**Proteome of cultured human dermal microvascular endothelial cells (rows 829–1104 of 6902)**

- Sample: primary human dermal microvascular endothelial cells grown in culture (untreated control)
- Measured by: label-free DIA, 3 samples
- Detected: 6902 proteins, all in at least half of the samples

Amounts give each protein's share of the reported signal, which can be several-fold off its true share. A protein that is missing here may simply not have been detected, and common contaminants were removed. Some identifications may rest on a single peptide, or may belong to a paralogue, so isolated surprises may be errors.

rank	gene	protein_name	amount (%)
829	SNX12	Sorting nexin-12	0.02
830	RPS15	Small ribosomal subunit protein uS19	0.02
831	YWHAQ	14-3-3 protein theta	0.02
832	DDAH1	N(G),N(G)-dimethylarginine dimethylaminohydrolase 1	0.02
833	ATP5ME	ATP synthase F(0) complex subunit e, mitochondrial	0.02
834	SF3A3	Splicing factor 3A subunit 3	0.02
835	FARSB	Phenylalanine--tRNA ligase beta subunit	0.02
836	PFKL	ATP-dependent 6-phosphofructokinase, liver type	0.02
837	ABCE1	ATP-binding cassette sub-family E member 1	0.02
838	PRKAR2A	cAMP-dependent protein kinase type II-alpha regulatory subunit	0.02
839	TMEM43	Transmembrane protein 43	0.02
840	CTNND1	Catenin delta-1	0.02
841	HCFC1	Host cell factor 1	0.02
842	APEH	Acylamino-acid-releasing enzyme	0.02
843	MAP1LC3B	Microtubule-associated protein 1 light chain 3 beta	0.02
844	AIMP2	Aminoacyl tRNA synthase complex-interacting multifunctional protein 2	0.02
845	BAG6	Large proline-rich protein BAG6	0.02
846	SCAMP4	Secretory carrier-associated membrane protein 4	0.02
847	SRP9	Signal recognition particle 9 kDa protein	0.02
848	TRIM25	E3 ubiquitin/ISG15 ligase TRIM25	0.02
849	ME2	NAD-dependent malic enzyme, mitochondrial	0.02
850	BLVRA	Biliverdin reductase A	0.02
851	HNRNPUL2	Heterogeneous nuclear ribonucleoprotein U-like protein 2	0.02
852	RICTOR	Rapamycin-insensitive companion of mTOR	0.02
853	DERL1	Derlin-1	0.02
854	RNPEP	Aminopeptidase B	0.02
855	STT3A	Dolichyl-diphosphooligosaccharide--protein glycosyltransferase subunit STT3A	0.02
856	IDH3A	Isocitrate dehydrogenase [NAD] subunit alpha, mitochondrial	0.02
857	DNAJC8	DnaJ homolog subfamily C member 8	0.02
858	ATP5F1C	ATP synthase F(1) complex subunit gamma, mitochondrial	0.019
859	COLGALT1	Procollagen galactosyltransferase 1	0.019
860	EIF4G2	Eukaryotic translation initiation factor 4 gamma 2	0.019
861	SEC61B	Protein transport protein Sec61 subunit beta	0.019
862	SPR	Sepiapterin reductase	0.019
863	ACO2	Aconitate hydratase, mitochondrial	0.019
864	TARDBP	TAR DNA-binding protein 43	0.019
865	MAP1B	Microtubule-associated protein 1B	0.019
866	CYCS	Cytochrome c	0.019
867	RHOA	Transforming protein RhoA	0.019
868	SRRT	Serrate RNA effector molecule homolog	0.019
869	NPC2	NPC intracellular cholesterol transporter 2	0.019
870	CD70	CD70 antigen	0.019
871	UQCRC1	Cytochrome b-c1 complex subunit 1, mitochondrial	0.019
872	DDX1	ATP-dependent RNA helicase DDX1	0.019
873	TOP2B	DNA topoisomerase 2-beta	0.019
874	RDH11	Retinol dehydrogenase 11	0.019
875	ARL6IP5	PRA1 family protein 3	0.019
876	RABIF	Guanine nucleotide exchange factor MSS4	0.019
877	NAPA	Alpha-soluble NSF attachment protein	0.019
878	SRP14	Signal recognition particle 14 kDa protein	0.019
879	TOP2A	DNA topoisomerase 2-alpha	0.019
880	LPCAT1	Lysophosphatidylcholine acyltransferase 1	0.019
881	CRYZ	Quinone oxidoreductase	0.019
882	SETX	Probable helicase senataxin	0.019
883	UBE2V2	Ubiquitin-conjugating enzyme E2 variant 2	0.019
884	HNRNPF	Heterogeneous nuclear ribonucleoprotein F	0.019
885	PSMC4	26S proteasome regulatory subunit 6B	0.019
886	COPG1	Coatomer subunit gamma-1	0.019
887	IARS2	Isoleucine--tRNA ligase, mitochondrial	0.019
888	ITPR3	Inositol 1,4,5-trisphosphate-gated calcium channel ITPR3	0.019
889	PSMC5	26S proteasome regulatory subunit 8	0.019
890	NCKAP1	Nck-associated protein 1	0.019
891	RAB10	Ras-related protein Rab-10	0.019
892	EIF3K	Eukaryotic translation initiation factor 3 subunit K	0.019
893	ABCF2	ATP-binding cassette sub-family F member 2	0.019
894	H2AZ2	Histone H2A.V	0.019
895	KPNA3	Importin subunit alpha-4	0.019
896	LANCL1	Glutathione S-transferase LANCL1	0.019
897	TMOD3	Tropomodulin-3	0.019
898	NASP	Nuclear autoantigenic sperm protein	0.019
899	SLC25A13	Electrogenic aspartate/glutamate antiporter SLC25A13, mitochondrial	0.018
900	SMARCA5	SWI/SNF-related matrix-associated actin-dependent regulator of chromatin subfamily A member 5	0.018
901	MACF1	Microtubule-actin cross-linking factor 1, isoforms 1/2/3/4/5	0.018
902	CTPS2	CTP synthase 2	0.018
903	ATP5F1D	ATP synthase F(1) complex subunit delta, mitochondrial	0.018
904	IDI1	Isopentenyl-diphosphate Delta-isomerase 1	0.018
905	NCSTN	Nicastrin	0.018
906	RTRAF	RNA transcription, translation and transport factor protein	0.018
907	CLNS1A	Methylosome subunit pICln	0.018
908	EMG1	Ribosomal RNA small subunit methyltransferase NEP1	0.018
909	EMC1	ER membrane protein complex subunit 1	0.018
910	EWSR1	RNA-binding protein EWS	0.018
911	AP1G1	AP-1 complex subunit gamma-1	0.018
912	TUBA3E	Tubulin alpha-3E chain	0.018
913	SNX2	Sorting nexin-2	0.018
914	CDK1	Cyclin-dependent kinase 1	0.018
915	UBR4	E3 ubiquitin-protein ligase UBR4	0.018
916	TSN	Translin	0.018
917	YES1	Tyrosine-protein kinase Yes	0.018
918	STUB1	E3 ubiquitin-protein ligase CHIP	0.018
919	ZNF207	BUB3-interacting and GLEBS motif-containing protein ZNF207	0.018
920	MCM2	DNA replication licensing factor MCM2	0.018
921	EIF2S2	Eukaryotic translation initiation factor 2 subunit 2	0.018
922	AP2M1	AP-2 complex subunit mu	0.018
923	TMX3	Protein disulfide-isomerase TMX3	0.018
924	SAR1A	Small COPII coat GTPase SAR1A	0.018
925	MOGS	Mannosyl-oligosaccharide glucosidase	0.018
926	SHMT1	Serine hydroxymethyltransferase, cytosolic	0.018
927	DDX23	Probable ATP-dependent RNA helicase DDX23	0.018
928	EIF3M	Eukaryotic translation initiation factor 3 subunit M	0.018
929	DDX27	DEAD-box helicase 27	0.018
930	GET3	ATPase GET3	0.018
931	NOP58	Nucleolar protein 58	0.018
932	ZNF324	Zinc finger protein 324A	0.018
933	RAB14	Ras-related protein Rab-14	0.018
934	CSRP1	Cysteine and glycine-rich protein 1	0.018
935	SRPRB	Signal recognition particle receptor subunit beta	0.018
936	HEATR1	HEAT repeat-containing protein 1	0.018
937	CSTF2	Cleavage stimulation factor subunit 2	0.018
938	NRAS	GTPase NRas	0.018
939	ALDH9A1	4-trimethylaminobutyraldehyde dehydrogenase	0.018
940	SCP2	Sterol carrier protein 2	0.017
941	ATG3	Ubiquitin-like-conjugating enzyme ATG3	0.017
942	NUP153	Nuclear pore complex protein Nup153	0.017
943	CNP	2',3'-cyclic-nucleotide 3'-phosphodiesterase	0.017
944	MAPK1	Mitogen-activated protein kinase 1	0.017
945	SMC4	Structural maintenance of chromosomes protein 4	0.017
946	DYNLRB1	Dynein light chain roadblock-type 1	0.017
947	NSF	Vesicle-fusing ATPase	0.017
948	SEPTIN2	Septin-2	0.017
949	SAMHD1	Deoxynucleoside triphosphate triphosphohydrolase SAMHD1	0.017
950	HMGB3	High mobility group protein B3	0.017
951	RPAP3	RNA polymerase II-associated protein 3	0.017
952	RPL37A	Large ribosomal subunit protein eL43	0.017
953	SNW1	SNW domain-containing protein 1	0.017
954	MAGOHB	Protein mago nashi homolog 2	0.017
955	UGP2	UTP--glucose-1-phosphate uridylyltransferase	0.017
956	EIF3I	Eukaryotic translation initiation factor 3 subunit I	0.017
957	LTA4H	Leukotriene A-4 hydrolase	0.017
958	SEC24C	Protein transport protein Sec24C	0.017
959	RBMS1	RNA-binding motif, single-stranded-interacting protein 1	0.017
960	LIN7C	Protein lin-7 homolog C	0.017
961	BUB3	Mitotic checkpoint protein BUB3	0.017
962	CSDE1	Cold shock domain-containing protein E1	0.017
963	SEC22B	Vesicle-trafficking protein SEC22b	0.017
964	CHMP4B	Charged multivesicular body protein 4b	0.017
965	MRPS23	Small ribosomal subunit protein mS23	0.017
966	HUWE1	E3 ubiquitin-protein ligase HUWE1	0.017
967	BASP1	Brain acid soluble protein 1	0.017
968	SUGT1	Protein SGT1 homolog	0.017
969	PSMC6	26S proteasome regulatory subunit 10B	0.017
970	ENSG00000272772	novel protein	0.017
971	EMD	Emerin	0.017
972	TK1	Thymidine kinase, cytosolic	0.017
973	ARHGDIA	Rho GDP-dissociation inhibitor 1	0.017
974	DDX47	Probable ATP-dependent RNA helicase DDX47	0.017
975	AP1B1	AP-1 complex subunit beta-1	0.017
976	CTR9	RNA polymerase-associated protein CTR9 homolog	0.017
977	RPRD1B	Regulation of nuclear pre-mRNA domain-containing protein 1B	0.017
978	LAP3	Cytosol aminopeptidase	0.017
979	PSMD9	26S proteasome non-ATPase regulatory subunit 9	0.017
980	RRAS	Ras-related protein R-Ras	0.017
981	GNL1	Guanine nucleotide-binding protein-like 1	0.017
982	NDRG3	Protein NDRG3	0.017
983	FKBP10	Peptidyl-prolyl cis-trans isomerase FKBP10	0.016
984	RPS21	Small ribosomal subunit protein eS21	0.016
985	CHORDC1	Cysteine and histidine-rich domain-containing protein 1	0.016
986	RAC1	Ras-related C3 botulinum toxin substrate 1	0.016
987	MAT2B	Methionine adenosyltransferase 2 subunit beta	0.016
988	ITGAV	Integrin alpha-V	0.016
989	RTCB	RNA-splicing ligase RtcB homolog	0.016
990	SNX1	Sorting nexin-1	0.016
991	RER1	Protein RER1	0.016
992	NUCB1	Nucleobindin-1	0.016
993	SLC27A4	Long-chain fatty acid transport protein 4	0.016
994	MAPRE2	Microtubule-associated protein RP/EB family member 2	0.016
995	CRK	Adapter molecule crk	0.016
996	RHEB	GTP-binding protein Rheb	0.016
997	DHX15	ATP-dependent RNA helicase DHX15	0.016
998	RBM4	RNA-binding protein 4	0.016
999	PCNP	PEST proteolytic signal-containing nuclear protein	0.016
1000	HK1	Hexokinase-1	0.016
1001	BLVRB	Flavin reductase (NADPH)	0.016
1002	AP1M1	AP-1 complex subunit mu-1	0.016
1003	DCTN3	Dynactin subunit 3	0.016
1004	WDR3	WD repeat-containing protein 3	0.016
1005	PSAT1	Phosphoserine aminotransferase	0.016
1006	GMPS	GMP synthase [glutamine-hydrolyzing]	0.016
1007	PSMB5	Proteasome subunit beta type-5	0.016
1008	CIAPIN1	Anamorsin	0.016
1009	GNAS	GNAS complex locus	0.016
1010	SERPINH1	Serpin H1	0.016
1011	UQCRC2	Cytochrome b-c1 complex subunit 2, mitochondrial	0.016
1012	EIF3D	Eukaryotic translation initiation factor 3 subunit D	0.016
1013	SBDS	Ribosome maturation protein SBDS	0.016
1014	PGAM5	Serine/threonine-protein phosphatase PGAM5, mitochondrial	0.016
1015	SAFB	Scaffold attachment factor B1	0.016
1016	CAT	Catalase	0.016
1017	LMAN2	Vesicular integral-membrane protein VIP36	0.016
1018	RBM3	RNA-binding protein 3	0.016
1019	FUBP3	Far upstream element-binding protein 3	0.016
1020	ISYNA1	Inositol-3-phosphate synthase 1	0.016
1021	STK24	Serine/threonine-protein kinase 24	0.016
1022	ENAH	Protein enabled homolog	0.016
1023	CAPG	Macrophage-capping protein	0.016
1024	PSPC1	Paraspeckle component 1	0.016
1025	ASNS	Asparagine synthetase [glutamine-hydrolyzing]	0.016
1026	NDUFA9	NADH dehydrogenase [ubiquinone] 1 alpha subcomplex subunit 9, mitochondrial	0.016
1027	COX6C	Cytochrome c oxidase subunit 6C	0.016
1028	DDTL	D-dopachrome decarboxylase-like protein	0.016
1029	CDC27	Cell division cycle protein 27 homolog	0.016
1030	ERP44	Endoplasmic reticulum resident protein 44	0.016
1031	IK	Protein Red	0.016
1032	ARFGAP1	ADP-ribosylation factor GTPase-activating protein 1	0.016
1033	SH3GL1	Endophilin-A2	0.016
1034	DNAJC9	DnaJ homolog subfamily C member 9	0.016
1035	PTPN1	Tyrosine-protein phosphatase non-receptor type 1	0.015
1036	GMPPA	Mannose-1-phosphate guanylyltransferase regulatory subunit alpha	0.015
1037	ACP1	Low molecular weight phosphotyrosine protein phosphatase	0.015
1038	SNRPA	U1 small nuclear ribonucleoprotein A	0.015
1039	WBP11	WW domain-binding protein 11	0.015
1040	PGLS	6-phosphogluconolactonase	0.015
1041	HSPA4L	Heat shock 70 kDa protein 4L	0.015
1042	SFXN1	Sideroflexin-1	0.015
1043	ECHS1	Enoyl-CoA hydratase, mitochondrial	0.015
1044	PAFAH1B2	Platelet-activating factor acetylhydrolase IB subunit alpha2	0.015
1045	SPCS1	Signal peptidase complex subunit 1	0.015
1046	NUP93	Nuclear pore complex protein Nup93	0.015
1047	AP2A1	AP-2 complex subunit alpha-1	0.015
1048	AKT1S1	Proline-rich AKT1 substrate 1	0.015
1049	UBA2	SUMO-activating enzyme subunit 2	0.015
1050	EEF1E1	Eukaryotic translation elongation factor 1 epsilon-1	0.015
1051	PRPF19	Pre-mRNA-processing factor 19	0.015
1052	CCAR1	Cell division cycle and apoptosis regulator protein 1	0.015
1053	ECH1	Delta(3,5)-Delta(2,4)-dienoyl-CoA isomerase, mitochondrial	0.015
1054	PPP1CC	Serine/threonine-protein phosphatase PP1-gamma catalytic subunit	0.015
1055	ACOT9	Acyl-coenzyme A thioesterase 9, mitochondrial	0.015
1056	TBRG4	FAST kinase domain-containing protein 4	0.015
1057	PROCR	Endothelial protein C receptor	0.015
1058	NAT10	RNA cytidine acetyltransferase	0.015
1059	STAT1	Signal transducer and activator of transcription 1-alpha/beta	0.015
1060	TAPBP	Tapasin	0.015
1061	NAXE	NAD(P)H-hydrate epimerase	0.015
1062	S100A2	Protein S100-A2	0.015
1063	TPR	Nucleoprotein TPR	0.015
1064	SNRPD2	Small nuclear ribonucleoprotein Sm D2	0.015
1065	PIKFYVE	1-phosphatidylinositol 3-phosphate 5-kinase	0.015
1066	ATP6V1A	V-type proton ATPase catalytic subunit A	0.015
1067	PRPF6	Pre-mRNA-processing factor 6	0.015
1068	ILKAP	Integrin-linked kinase-associated serine/threonine phosphatase 2C	0.015
1069	ATP5PB	ATP synthase peripheral stalk subunit b, mitochondrial	0.015
1070	SNRPB	Small nuclear ribonucleoprotein-associated proteins B and B'	0.015
1071	IGF2BP1	Insulin-like growth factor 2 mRNA-binding protein 1	0.015
1072	LMAN1	Protein ERGIC-53	0.015
1073	PGM1	Phosphoglucomutase-1	0.015
1074	CBX3	Chromobox protein homolog 3	0.015
1075	TATDN1	Deoxyribonuclease TATDN1	0.015
1076	CDC5L	Cell division cycle 5-like protein	0.015
1077	RALB	Ras-related protein Ral-B	0.015
1078	SLC25A6	ADP/ATP translocase 3	0.015
1079	SEPTIN11	Septin-11	0.015
1080	CHMP3	Charged multivesicular body protein 3	0.015
1081	ZC3HAV1	Zinc finger CCCH-type antiviral protein 1	0.015
1082	ACADM	Medium-chain specific acyl-CoA dehydrogenase, mitochondrial	0.015
1083	PDAP1	28 kDa heat- and acid-stable phosphoprotein	0.015
1084	ARF4	ADP-ribosylation factor 4	0.015
1085	NXN	Nucleoredoxin	0.015
1086	NOSIP	Nitric oxide synthase-interacting protein	0.015
1087	USO1	General vesicular transport factor p115	0.015
1088	JPT1	Jupiter microtubule associated homolog 1	0.015
1089	DIP2B	Disco-interacting protein 2 homolog B	0.015
1090	UBE2K	Ubiquitin-conjugating enzyme E2 K	0.015
1091	NUDT5	ADP-sugar pyrophosphatase	0.015
1092	KDM5A	Lysine-specific demethylase 5A	0.015
1093	MTCH2	Mitochondrial carrier homolog 2	0.015
1094	DNAJC7	DnaJ homolog subfamily C member 7	0.015
1095	PPCS	Phosphopantothenate--cysteine ligase	0.015
1096	RTN3	Reticulon-3	0.015
1097	ATAD3A	ATPase family AAA domain-containing protein 3A	0.015
1098	FDFT1	Squalene synthase	0.015
1099	MTA2	Metastasis-associated protein MTA2	0.015
1100	NPC1	NPC intracellular cholesterol transporter 1	0.015
1101	FARSA	Phenylalanine--tRNA ligase alpha subunit	0.015
1102	OXSR1	Serine/threonine-protein kinase OSR1	0.015
1103	PODXL	Podocalyxin	0.015
1104	NEDD8	Ubiquitin-like protein NEDD8	0.014